## ABAT, 4-aminobutyrate aminotransferase, mitochondrial, Equus caballus

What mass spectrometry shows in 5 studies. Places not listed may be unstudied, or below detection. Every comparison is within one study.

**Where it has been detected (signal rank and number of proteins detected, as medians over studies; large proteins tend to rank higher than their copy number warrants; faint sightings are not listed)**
  sperm; rank 44 of 190 (2 studies, 28 to 60)
  left atrium; rank 1900 of 3100 (1 study)
  common digital extensor tendon; rank 2200 of 3800 (1 study)
  right atrium; rank 2300 of 3900 (2 studies, 1600 to 2900)
  superficial digital flexor tendon; rank 2600 of 4600 (1 study)
  right ventricle; rank 2900 of 4600 (1 study)
  deep digital flexor tendon; rank 2700 of 3900 (1 study)